APLP1 Amyloid beta precursor like protein 1, Homo sapiens [P51693]

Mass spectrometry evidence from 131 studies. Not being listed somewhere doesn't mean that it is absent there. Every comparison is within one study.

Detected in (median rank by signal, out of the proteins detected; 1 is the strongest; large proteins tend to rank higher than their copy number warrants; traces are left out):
cerebrospinal fluid [no. 36 of 680 (34 studies, middle half 31 to 52)]
vitreous humor [no. 92 of 600 (4 studies, 57 to 210)]
aqueous humor [no. 140 of 740 (6 studies, 110 to 260)]
motor cortex [no. 420 of 3000 (1 study)]
prefrontal cortex [no. 1100 of 5100 (2 studies, 480 to 1800)]
perirhinal cortex [no. 1200 of 4900 (1 study)]
pluripotent stem cell-derived neurons [no. 1100 of 4100 (1 study)]
entorhinal cortex [no. 1200 of 4800 (1 study)]
frontal cortex [no. 1000 of 3700 (5 studies, 450 to 2300)]
CA1 region of hippocampus [no. 1300 of 5300 (1 study)]
meninges [no. 1000 of 2800 (2 studies, 470 to 1600)]
temporal lobe [no. 1300 of 3800 (1 study)]
cerebral cortex [no. 1600 of 5500 (4 studies, 600 to 2500)]
hippocampus [no. 1500 of 4200 (3 studies, 1300 to 2300)]
iPSC-derived neural cells [no. 2200 of 8300 (1 study)]
COR-L24 cells [no. 2300 of 8500 (1 study)]
urine [no. 1200 of 2200 (3 studies, 840 to 1400)]
premotor cortex [no. 1500 of 3700 (1 study)]
white matter [no. 1600 of 3600 (3 studies, 1000 to 3400)]
iPSC-derived neurons [no. 2200 of 6800 (4 studies, 1600 to 3900)]
hippocampal graft (Homo sapiens with Mus musculus) [no. 2400 of 7600 (1 study)]
amniotic fluid [no. 1200 of 1800 (1 study)]
TT cells [no. 2600 of 8100 (1 study)]
cortical organoids [no. 2200 of 6100 (1 study)]
dorsolateral prefrontal cortex [no. 1500 of 2800 (1 study)]
midbrain organoids [no. 1400 of 2500 (1 study)]
temporal cortex [no. 2000 of 4800 (2 studies, 1700 to 2300)]
Ewing sarcoma cells [no. 2500 of 7300 (1 study)]
induced neurons [no. 2600 of 7800 (2 studies)]
iPSC-derived midbrain dopaminergic neurons [no. 2400 of 6800 (2 studies, 2000 to 2900)]
substantia nigra [no. 2300 of 5000 (2 studies, 1200 to 3300)]
parietal cortex [no. 2000 of 3700 (1 study)]
medulla oblongata [no. 1900 of 2900 (1 study)]
BT-549 cells [no. 3100 of 7500 (1 study)]
occipital cortex [no. 2400 of 3800 (1 study)]
dentate gyrus [no. 2800 of 4900 (1 study)]
BeWo b30 cells [no. 2500 of 4000 (1 study)]
iPSC-derived dopaminergic neurons [no. 4000 of 8800 (1 study)]
brain [no. 2900 of 4500 (4 studies, 770 to 3700)]
brainstem [no. 2800 of 4000 (1 study)]
medulloblastoma [no. 4100 of 8200 (1 study)]
medulloblastoma tumor [no. 4100 of 8300 (1 study)]
cerebral organoids [no. 3800 of 6900 (2 studies, 3100 to 4500)]
NCI-H660 cells [no. 4700 of 9500 (1 study)]
iPSC-derived neuronal cells [no. 4500 of 7600 (1 study)]
A549 cells [no. 5000 of 8600 (2 studies, 4600 to 5500)]
ARPE-19 cells [no. 5600 of 8300 (1 study)]

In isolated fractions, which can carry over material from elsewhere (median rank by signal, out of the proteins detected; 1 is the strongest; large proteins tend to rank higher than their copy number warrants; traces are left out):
cerebrospinal fluid, bead-enriched fraction [no. 18 of 880 (1 study)]
cerebrospinal fluid, depleted of abundant proteins [no. 34 of 730 (4 studies, 27 to 47)]
cerebrospinal fluid, extracellular vesicles [no. 93 of 1300 (1 study)]
NB-19 cells, culture medium [no. 74 of 750 (1 study)]
Kelly cells, culture medium [no. 82 of 690 (1 study)]
aqueous humor, depleted of abundant proteins [no. 74 of 530 (1 study)]
PANC-1 cells, culture medium [no. 140 of 1200 (1 study)]
A549 cells, early endosomes (Homo sapiens with Influenza A virus) [no. 500 of 7400 (1 study)]
iPSC-derived astrocytes, culture medium [no. 460 of 3100 (1 study)]
cerebral organoids, extracellular vesicles [no. 300 of 1300 (1 study)]
MIA PaCa-2 cells, culture medium [no. 300 of 1100 (1 study)]
HBEC34-KT cells, culture medium [no. 350 of 1400 (1 study)]
NCI-H2081 cells, culture medium [no. 380 of 1400 (1 study)]
H522 cells, culture medium [no. 360 of 1300 (1 study)]
MDA-MB-231 cells, extracellular vesicles [no. 560 of 1900 (1 study)]
hippocampus, lysis buffer extract [no. 1100 of 4300 (1 study)]
A549 cells, late endosomes (Homo sapiens with Influenza A virus) [no. 1500 of 7200 (1 study)]
neuroblastoma xenograft, plasma membrane [no. 1200 of 4500 (1 study)]
hippocampus, RIPA buffer extract [no. 1200 of 4200 (1 study)]
angular gyrus, sarkosyl-insoluble fraction [no. 1200 of 4000 (1 study)]

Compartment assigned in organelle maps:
plasma membrane [iNeurons]

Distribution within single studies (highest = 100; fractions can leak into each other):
MDA-MB-157 cells 100, HCC1419 cells 76, CAL-51 cells 70, HCC1143 cells 54, down to MCF7 cells 32
COR-L24 cells 100, TT cells 78

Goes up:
amniotic fluid supernatant from human fetal pregnancies | myelomeningocele vs healthy fetuses | 17-fold (n=18)
10-week cortical organoids differentiated from human induced pluripotent stem cells vs human induced pluripotent stem cells (UCLiOO017-A-1 line) | cortical organoids (IDMA medium) vs undifferentiated iPSCs | quantified only in IDMA organoid (n=3)
10-week cortical organoids differentiated from human induced pluripotent stem cells vs human induced pluripotent stem cells (UCLiOO017-A-1 line) | cortical organoids (BrainPhys medium) vs undifferentiated iPSCs | quantified only in BrainPhys organoid (n=3)
human neural stem cells differentiated in culture for 14 days vs human neural stem cells in culture | 14 days of differentiation (PBS) vs undifferentiated | 2.7-fold (n=3)
conditioned medium of patient-derived human glioblastoma cell lines MGG4, MGG6 and MGG8 | differentiated glioma cells vs glioma stem-like cells | quantified only in differentiated cells (n=3)
human Huh7 hepatoma cells | 10 mM FAC vs untreated | quantified only in 10 mM FAC (n=4)
human Huh7 hepatoma cells | 10 mM FAC with copper vs untreated | quantified only in 10 mM Cu-FAC (n=4)
human hiPSC-derived Ngn2-induced neurons vs human hiPSCs | Ngn2-induced neurons (18 days) vs hiPSCs | 23-fold (n=2)
human iPSC-derived cells carrying doxycycline-inducible NGN2, cultured feeder-free | day 7 of neuronal induction vs undifferentiated iPSCs | quantified only in Day 7 neurons (n=3)
human iPSC-derived cells carrying doxycycline-inducible NGN2, cultured feeder-free | day 14 of neuronal induction vs undifferentiated iPSCs | quantified only in Day 14 neurons (n=3)
human KOLF2.1J iPSCs differentiated into neurons in culture | day 7 of neuronal differentiation vs undifferentiated iPSCs | quantified only in day 7 (n=5)
human KOLF2.1J iPSCs differentiated into neurons in culture | day 10 of neuronal differentiation vs undifferentiated iPSCs | quantified only in day 10 (n=5)
human KOLF2.1J iPSCs differentiated into neurons in culture | day 14 of neuronal differentiation vs undifferentiated iPSCs | quantified only in day 14 (n=5)
human KOLF2.1J iPSCs differentiated into neurons in culture | day 21 of neuronal differentiation vs undifferentiated iPSCs | quantified only in day 21 (n=5)
human KOLF2.1J iPSCs differentiated into neurons in culture | day 28 of neuronal differentiation vs undifferentiated iPSCs | quantified only in day 28 (n=5)
human LUHMES cells differentiated towards neurons in culture | day 15 of differentiation vs day 0, wild type | quantified only in WT day 15 (n=3)
human SH-SY5Y neuroblastoma cells | differentiated vs undifferentiated, wild type | quantified only in Diff WT (n=3)

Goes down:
human A549-ACE2 cells | SARS-CoV-2 infection (24 h) vs uninfected | 1.9-fold (n=2)
cerebrospinal fluid from human patients | subarachnoid hemorrhage vs control | 1.8-fold (n=4)
day-12 induced neurons derived from human H9 embryonic stem cells | ATG12 knockout vs wild type | 1.3-fold (n=3)
human iPSC-derived (KOLF2.1J) neurons differentiated for 21 days | HSV-1 (MOI 0.1, 5 days) vs mock infection | 1.7-fold (n=3)
human iPSC-derived (KOLF2.1J) neurons differentiated for 21 days | HSV-1 (MOI 1, 5 days) vs mock infection | 2.6-fold (n=3)
serum-free culture medium of human MDA-MB-231 breast cancer cells | palbociclib (7 days) vs DMSO | 1.6-fold (n=3)
human NCI-H660 cells | compound T (48 h) vs DMSO | 1.6-fold (n=3)
human induced pluripotent stem cell-derived retinal pigment epithelium monolayers | 12 h after enzymatic dissociation vs undissociated monolayer | 1.9-fold (n=3)
human induced pluripotent stem cell-derived retinal pigment epithelium monolayers | 48 h after enzymatic dissociation vs undissociated monolayer | 2.5-fold (n=3)

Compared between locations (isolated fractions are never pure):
Homo sapiens A549 cells | late vs early endosomes, infected without amphotericin B | 3.7-fold lower (n=3)
cortical brain tissue of healthy adult humans | isolated cerebral vessels vs bulk cortical tissue | 5.9-fold lower (n=4)
Homo sapiens cerebrospinal fluid | extracellular vesicles vs input CSF | 3.5-fold lower (n=2, technical repeats)
laser-microdissected formalin-fixed post-mortem human brain tissue | white matter vs cortex in control brain | 3.6-fold higher (n=3)